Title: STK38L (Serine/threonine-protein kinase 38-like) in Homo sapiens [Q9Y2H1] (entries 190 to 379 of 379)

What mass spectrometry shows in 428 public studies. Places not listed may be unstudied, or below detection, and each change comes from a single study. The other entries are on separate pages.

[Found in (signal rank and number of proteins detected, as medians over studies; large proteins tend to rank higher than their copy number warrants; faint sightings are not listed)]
* HaCaT cells; rank 4400 of 8400 (3 studies, 4300 to 5100)
* induced pluripotent stem cells; rank 4200 of 7800 (12 studies, middle half 3500 to 4700)
* SH-SY5Y cells; rank 4400 of 8400 (9 studies, middle half 3800 to 4500)
* HEK293T cells; rank 4100 of 7200 (19 studies, middle half 3600 to 4800)
* LS180 cells; rank 5000 of 11000 (1 study)
* mesenchymal stem cells; rank 4200 of 7500 (1 study)
* adrenal gland; rank 4000 of 6900 (2 studies)
* exocrine pancreas parenchyma; rank 3700 of 5900 (1 study)
* iPSC-derived astrocytes; rank 4000 of 6900 (2 studies, 4000 to 4100)
* A549 cells; rank 4200 of 7500 (11 studies, middle half 3800 to 5200)
* EOL-1 cells; rank 3700 of 5900 (1 study)
* enteroids; rank 3800 of 6300 (1 study)
* osteoblasts; rank 4100 of 7100 (1 study)
* Kasumi-1 cells; rank 3700 of 5900 (1 study)
* HCT116 cells; rank 4000 of 6700 (12 studies, middle half 3500 to 5000)
* A673 cells; rank 3900 of 6300 (1 study)
* breast; rank 4100 of 7300 (1 study)
* iPSC-derived cardiac cells; rank 4000 of 6800 (1 study)
* MV4-11 cells; rank 4200 of 7400 (3 studies, 3800 to 5900)
* HL-60 cells; rank 3700 of 5700 (1 study)
* transplanted colon organoids; rank 4000 of 6700 (1 study)
* Huh7 cells; rank 4700 of 9000 (4 studies, 3500 to 5300)
* SK-MEL-28 cells; rank 5100 of 11000 (1 study)
* MIA PaCa-2 cells; rank 4200 of 7400 (2 studies, 4100 to 4400)
* EBC-1 cells; rank 4200 of 7100 (1 study)
* breast tumor; rank 4100 of 6700 (1 study)
* iPSC-derived neuronal cells; rank 4300 of 7600 (1 study)
* K562 cells; rank 4400 of 7700 (7 studies, 3600 to 5100)
* synovial fibroblasts; rank 3800 of 6000 (1 study)
* intestinal epithelial cell monolayers; rank 3700 of 5500 (1 study)
* dermal fibroblasts; rank 3700 of 5700 (1 study)
* iPSC-derived neural cells; rank 4500 of 8300 (1 study)
* KCNR cells; rank 4700 of 8700 (1 study)
* leukemic stem/progenitor cells; rank 4400 of 7800 (1 study)
* foreskin fibroblasts; rank 4300 of 7200 (1 study)
* memory T cells; rank 3700 of 5500 (1 study)
* TEX cells; rank 4100 of 6800 (1 study)
* HFFF-TERT fibroblasts (Homo sapiens with Human betaherpesvirus 5); rank 4200 of 7000 (2 studies, 4100 to 4300)
* skin; rank 3700 of 5300 (2 studies, 3600 to 3700)
* kidney; rank 4000 of 6400 (1 study)
* LM3 cells; rank 3700 of 5300 (1 study)
* DLD-1 cells; rank 4800 of 8900 (3 studies, 2300 to 4800)
* cultured breast cell line; rank 4200 of 6900 (1 study)
* pleura; rank 3800 of 5500 (1 study)
* NB1 cells; rank 4700 of 8300 (2 studies, 4100 to 5200)
* naive T cells; rank 3800 of 5400 (1 study)
* lung tumor; rank 4200 of 6800 (2 studies, 4000 to 4400)
* HaCaT cells (Homo sapiens with Human alphaherpesvirus 1); rank 4200 of 6600 (1 study)
* iPSC-derived neurons; rank 4400 of 7400 (4 studies, 2400 to 4700)
* HCCLM3 cells; rank 3900 of 5800 (1 study)
* testis; rank 3900 of 5700 (1 study)
* Hs 578T cells; rank 3800 of 5500 (1 study)
* U-87 MG cells; rank 4400 of 7400 (1 study)
* MDA-MB-468 cells; rank 5400 of 11000 (1 study)
* head and neck squamous cell carcinoma tumor; rank 4900 of 9200 (1 study)
* LS174T cells; rank 4000 of 6000 (1 study)
* U937 cells; rank 4400 of 7300 (1 study)
* RS4;11 cells; rank 4000 of 5800 (1 study)
* OPM-2 cells; rank 4700 of 8100 (1 study)
* tumor; rank 4100 of 6200 (1 study)
* iPSC-derived cardiomyocytes; rank 4200 of 6500 (3 studies, 2200 to 5000)
* liver spheroids; rank 4000 of 5900 (1 study)
* SK-MEL-147 cells; rank 4700 of 8000 (1 study)
* Flp-In T-REx 293 cells; rank 4800 of 8300 (1 study)
* blood outgrowth endothelial cells; rank 4800 of 8300 (1 study)
* A375R cells; rank 4000 of 5600 (1 study)
* pancreas; rank 4200 of 6400 (1 study)
* umbilical vein endothelial cells; rank 4200 of 6300 (2 studies, 3900 to 4500)
* T-ALL cells; rank 4600 of 7500 (1 study)
* Merkel cell carcinoma xenograft tumor (Homo sapiens with Mus musculus); rank 5500 of 11000 (1 study)
* GSC456 glioblastoma stem cells; rank 4500 of 7000 (1 study)
* SW1990 cells; rank 4500 of 7000 (1 study)
* MCF-7 cells; rank 4600 of 7300 (4 studies, 3400 to 4900)
* pancreatic cancer cells; rank 4500 of 7000 (2 studies, 3600 to 5400)
* Calu-3 cells (Homo sapiens with Severe acute respiratory syndrome coronavirus 2); rank 4600 of 7400 (2 studies, 4100 to 5100)
* pancreatic neuroendocrine neoplasm; rank 4500 of 7000 (1 study)
* cardiac endothelial cells; rank 4900 of 8400 (1 study)
* mobilized peripheral blood CD34+ cells; rank 4900 of 8300 (1 study)
* iPSC-derived macrophages; rank 5200 of 9100 (1 study)
* U2OS cells; rank 4700 of 7600 (7 studies, 2400 to 5400)
* neural progenitor cells; rank 4400 of 6500 (2 studies, 3800 to 5000)
* liver metastasis; rank 4600 of 7000 (1 study)
* cancer-associated fibroblasts; rank 4300 of 6400 (1 study)
* MCF10A cells; rank 5000 of 8400 (2 studies, 4900 to 5100)
* NCI-H660 cells; rank 5300 of 9500 (1 study)
* liver endothelial cells; rank 5000 of 8400 (1 study)
* A549 cells (Homo sapiens with Influenza A virus); rank 4700 of 7300 (2 studies, 3600 to 5800)
* aortic endothelial cells; rank 5100 of 8600 (1 study)
* MDA-MB-231 cells; rank 5400 of 9300 (4 studies, 4100 to 5800)
* cancer cell lines; rank 4600 of 6900 (2 studies, 4300 to 4900)
* hESC-derived organoids; rank 4700 of 7200 (1 study)
* fibroblasts (Homo sapiens with human cytomegalovirus); rank 4600 of 6600 (1 study)
* bone marrow mesenchymal stem cells; rank 4700 of 7100 (1 study)
* SUM159PT cells; rank 4800 of 7200 (1 study)
* CD4+ T cells; rank 5000 of 7700 (2 studies, 4700 to 5200)
* cholangiocytes; rank 4900 of 7500 (1 study)
* lung endothelial cells; rank 5300 of 8500 (1 study)
* HEK293 Flp-In cells; rank 5300 of 8400 (1 study)
* LM2 cells; rank 5000 of 7400 (1 study)
* kidney endothelial cells; rank 5300 of 8500 (1 study)
* Caco-2 cells (Homo sapiens with Severe acute respiratory syndrome coronavirus 2); rank 5000 of 7400 (1 study)
* T-REx-293 cells; rank 5500 of 8900 (1 study)
* 1BR3-hTERT cells; rank 5100 of 7400 (1 study)
* brain endothelial cells; rank 5500 of 8500 (1 study)
* HT-1080 cells; rank 5800 of 8900 (1 study)
* LP-1 cells; rank 5600 of 8100 (1 study)
* JJN-3 cells; rank 5800 of 8400 (1 study)

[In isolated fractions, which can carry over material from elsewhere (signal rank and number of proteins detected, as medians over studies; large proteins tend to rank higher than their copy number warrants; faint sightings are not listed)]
* cerebral cortex, synaptoneurosomes; rank 1300 of 5400 (1 study)
* Jurkat cells, extracellular vesicles; rank 1200 of 4600 (1 study)
* angular gyrus, sarkosyl-insoluble fraction; rank 1700 of 7500 (1 study)

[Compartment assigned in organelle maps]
* cytosol; U2OS cells, HEK293 cells, iNeurons

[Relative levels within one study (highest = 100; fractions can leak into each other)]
* large intestine cancer cell lines 100, biliary tract cancer cell lines 98, haematopoietic and lymphoid cancer cell lines 97, stomach cancer cell lines 81, down to bone cancer cell lines 39
* HCC1187 cells 100, HCC1569 cells 98, SK-BR-3 cells 74, HCC1937 cells 64, down to HCC70 cells 41
* SUM185PE cells 100, MDA-MB-453 cells 83, HCC2157 cells 80, HCC1937 cells 66, down to MDA-MB-468 cells 55
* embryoid bodies 100, embryonic stem cells 82, foreskin fibroblasts 54
* SD-1 cells 100, NB4 cells 69, ML-2 cells 45, ME-1 cells 38, down to MM6 cells 10
* COG-LL-356h cells 100, CCRF-SB cells 92, COG-LL-402h cells 59, Kasumi-10 cells 54, down to COG-LL-394h cells 8
* SK-MEL-2 cells 100, Jurkat cells 73, SK-MEL-147 cells 67, NCI-H1975 cells 40, down to NCI-H2030 cells 30
* HPAC cells 100, Panc 10.05 cells 55, MIA PaCa-2 cells 50, SW1990 cells 45, down to AsPC-1 cells 27

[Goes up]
* osteogenic induction for 14 days vs growth medium (day 0), mock control cells [human ASC/TERT1 adipose-derived mesenchymal stem cells carrying an empty vector]: 1.6-fold (n=3)
* osteogenic induction for 14 days vs growth medium (day 0), control shRNA cells [human ASC/TERT1 adipose-derived mesenchymal stem cells carrying a control shRNA vector]: 2.1-fold (n=3)
* SARS-CoV-2 infection (24 h) vs mock [human Calu-3 cells]: 1.4-fold (n=3)
* 96 h after BCR stimulation vs before stimulation [primary chronic lymphocytic leukemia B cells from peripheral blood of patients, cultured ex vivo]: 1.7-fold (n=6)
* covalent PIN1 inhibitor CL41 vs DMSO [cultured human cells]: 1.4-fold (n=2)
* 5 µM FRB44 vs untreated [patient-derived GNS166 glioma stem cells cultured as adherent neural stem cell cultures]: 1.9-fold (n=4)
* 5 µM FRB56 vs untreated [patient-derived GNS166 glioma stem cells cultured as adherent neural stem cell cultures]: 2-fold (n=4)
* TGFB1 (10 ng/mL, 48 h) vs untreated [human HCCLM3 hepatocellular carcinoma cells]: 3.8-fold (n=3)
* hypoxia (1% O2, 1 week) vs normoxia (21% O2) [human HEK293 wild-type cells]: 1.8-fold (n=3)
* CD44 siRNA knockdown vs control [human Hs578T breast cancer cells]: 1.4-fold (n=3)
* ionizing radiation-induced senescence vs proliferating cells [human hTERT RPE-1 retinal pigment epithelial cells]: 3-fold (n=4)
* serum starvation (0.01% FBS, 1 day) vs complete medium [proliferative early-passage human IMR90 lung fibroblasts]: 2-fold (n=3)
* iPSC 201B7 vs parental dermal fibroblasts [human induced pluripotent stem cells 201B7 vs human dermal fibroblasts HDF1388 in culture]: 1.5-fold (n=3)
* pro-fibrotic conditions (no bFGF, higher seeding density) vs control (bFGF) [decellularized extracellular matrix deposited by iPSC-derived cardiac fibroblasts]: 7-fold (n=3)
* day 60 vs day 5 of maturation, wild type [human iPSC-derived cardiomyocytes]: 5.7-fold (n=3)
* erdafitinib-resistant vs parental [human JMSU1 bladder cancer cells]: 1.6-fold (n=3)
* 100 nM crenolanib vs DMSO control [human MOLM-14 acute myeloid leukemia cells]: 1.3-fold (n=3)
* day 10 vs day 1 of differentiation, with IGF1 [primary human myotubes differentiated in culture from skeletal muscle myoblasts in serum-free medium]: 3.1-fold (n=4)
* 5 uM brequinar (7 days) vs DMSO [human PaTu-8902 pancreatic cancer cells]: 1.3-fold (n=3)
* day 18 vs day 0 of neuronal induction, 2D culture [human ReNcell neural stem cells differentiated into neurons]: 1.4-fold (n=2)
* day 8 vs day 0 of neuronal induction, 3D culture [human ReNcell neural stem cells differentiated into neurons]: 1.3-fold (n=2)
* day 18 vs day 0 of neuronal induction, 3D culture [human ReNcell neural stem cells differentiated into neurons]: 1.5-fold (n=2)
* 500 nM decitabine vs untreated [human SKOV3-IP1 ovarian cancer cells]: 2.6-fold (n=3)
* MZ1-resistant vs parental [human SUM159 breast cancer cells]: 1.9-fold (n=4)
* PMA-differentiated M0 macrophages vs undifferentiated THP-1 monocytes [PMA-differentiated human THP-1 macrophages vs human THP-1 cells]: 1.6-fold (n=3)
* prostratin vs untreated [human U1 promonocytic cells latently infected with HIV-1]: 1.5-fold (n=3)
* reconditioning with whole blood vs decellularized [tissue-engineered human veins]: 1.3-fold (n=15)

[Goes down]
* SARS-CoV-2 infection vs mock [primary human brain astrocytes cultured from healthy cortical tissue]: 1.5-fold (n=3)
* HIV-1 and SARS-CoV-2 co-infection vs mock [primary human brain astrocytes cultured from healthy cortical tissue]: 1.7-fold (n=3)
* c9+FTLD-TDP vs healthy control [brain tissue from human donors]: 2.7-fold (n=10)
* interferon gamma (600 ng/ml, 48 h) vs DMSO vehicle control [colorectal cancer patient-derived organoid cells expanded in culture]: 1.7-fold (n=3)
* cerebral amyloid angiopathy vs non-demented controls (Braak 0-3) [frontal cortex tissue homogenates from human donors]: 1.9-fold (n=5)
* PSTK knockout vs wild type [human HT-1080 cells]: 3.1-fold (n=5)
* PSTK knockout vs wild type, both treated with BSO [human HT-1080 cells]: 2.4-fold (n=5)
* induced hepatocytes vs iPSCs, both control [induced hepatocytes differentiated from human iPSCs in culture vs human induced pluripotent stem cells]: 2.1-fold (n=5)
* aneurysm tissue without thrombus vs control aorta [infrarenal abdominal aorta tissue from human adults]: 7.8-fold (n=5)
* day 1 vs day 0 of doxycycline-induced NGN3 differentiation [human NGN3-inducible iPSC-derived neurons (NGN3m line) differentiated in culture]: 1.7-fold (n=3)
* day 5 vs day 0 of doxycycline-induced NGN3 differentiation [human NGN3-inducible iPSC-derived neurons (NGN3m line) differentiated in culture]: 2.2-fold (n=3)
* day 7 of differentiation vs day 0 iPSCs [human Ff-I01 iPSCs differentiated into hepatocyte-like cells in 2D culture]: 1.5-fold (n=3)
* day 9 of differentiation vs day 0 iPSCs [human Ff-I01 iPSCs differentiated into hepatocyte-like cells in 2D culture]: 1.6-fold (n=3)
* day 11 of differentiation vs day 0 iPSCs [human Ff-I01 iPSCs differentiated into hepatocyte-like cells in 2D culture]: 2.2-fold (n=3)
* day 13 of differentiation vs day 0 iPSCs [human Ff-I01 iPSCs differentiated into hepatocyte-like cells in 2D culture]: 2.8-fold (n=3); this study has 2 more such comparisons
* chronic BRAF-inhibitor resistant vs parental, both DMSO-treated [human K029A melanoma cells]: 1.4-fold (n=3)
* stimulation (anti-CD3/CD28, IL-12, IL-18, 18 h) vs IL-2 only [IL-2 expanded human MAIT cells isolated from blood and cultured]: 1.6-fold (n=4)
* IGF1 supplementation vs none, day 3 of differentiation [primary human myotubes differentiated in culture from skeletal muscle myoblasts in serum-free medium]: 2-fold (n=4)
* differentiated vs undifferentiated, wild type [human SH-SY5Y neuroblastoma cells]: 3.9-fold (n=3)
* retinoic acid then retinoic acid plus TPA in 10% FBS for 6 days vs undifferentiated [human SH-SY5Y neuroblastoma cells]: 2-fold (n=3)
* retinoic acid then retinoic acid plus TPA in 3% FBS for 6 days vs undifferentiated [human SH-SY5Y neuroblastoma cells]: 3.2-fold (n=3)
* oxaliplatin vs untreated, both with OGT knockdown [human SW620 colorectal cancer cells]: quantified only in siOGT (n=3)
* MVA infection (12 h) vs mock-infected (12 h) [PMA-differentiated human THP-1 macrophages]: 1.7-fold (n=2)
* MVA infection with cytosine arabinoside (12 h) vs mock-infected (12 h) [PMA-differentiated human THP-1 macrophages]: 1.7-fold (n=2)
* TBXT-inhibiting DARPin D4 vs control DARPin E3_5, both with non-targeting sgRNA [human UM-Chor1 chordoma cells expressing Cas9]: 1.6-fold (n=3)

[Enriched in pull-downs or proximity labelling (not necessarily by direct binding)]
* IL-12alpha co-IP vs empty vector, both UV-irradiated [co-immunoprecipitates from transfected human cells]: 3.6-fold (n=3)
* IL-23alpha co-IP vs empty vector, both UV-irradiated [co-immunoprecipitates from transfected human cells]: 3.5-fold (n=3)
* XO44 probe pull-down vs no-probe control [XO44 probe pull-downs from human HEK293T cells]: quantified only in Probe only (n=2)
* XO44 probe vs no probe [XO44 kinase-probe pull-downs from human HEK293T cells]: quantified only in probe only (n=2)
* probe XO44 (2 µM, 1 h) vs DMSO [probe-labelled proteins enriched by NeutrAvidin pull-down from human Jurkat cells]: 5.7-fold (n=3)
* XO44 probe vs no-probe vehicle [XO44 probe pull-downs from human MV4-11 cells]: quantified only in Probe only (n=2)
* XO44 probe vs no probe [XO44 probe pull-downs from human MV4-11 cells]: quantified only in Probe only (n=2)
* 1 µM XO44 probe vs no probe (DMSO only) [XO44 probe pull-downs from human MV4-11 cells]: quantified only in Probe only (n=2)

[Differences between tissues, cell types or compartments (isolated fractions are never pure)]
* nucleus vs cytosol, resting cells [Homo sapiens CD4+ T cells]: 3.5-fold lower (n=3)
* membrane/organelle fraction vs cytosol, resting cells [Homo sapiens CD4+ T cells]: 3-fold lower (n=3)
* fibroblasts vs iPSCs [Homo sapiens]: 1.5-fold lower (n=3)
* foreskin fibroblasts vs H9 embryonic stem cells [Homo sapiens]: 1.5-fold lower (n=3)
* HT-29 cells vs iPSCs [Homo sapiens]: 1.4-fold higher (n=3)
* KURAMOCHI vs OVSAHO cells [Homo sapiens]: 3.6-fold higher (n=6)
* KURAMOCHI vs NIHOVCAR3 cells [Homo sapiens]: 3.1-fold higher (n=6)
* fibroblast-like synoviocytes vs mesenchymal stromal cells [Homo sapiens]: 2.1-fold lower (n=5)

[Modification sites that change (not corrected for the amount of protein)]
* S282 phosphorylation (Q9Y2H1): vvDD-IL2 vaccinia virus infection vs mock [human PANC-1 pancreatic carcinoma cells]: 1.6-fold lower (n=4)
* S454 phosphorylation (Q9Y2H1): 10% serum (10 min) vs untreated [human DLD-1 cells]: 5-fold lower (n=4)
* Y116 tyrosine phosphorylation (Q9Y2H1): CSK inhibitor (15 min) vs DMSO [human TMD8 B-cell lymphoma cells]: 1.6-fold lower (n=3)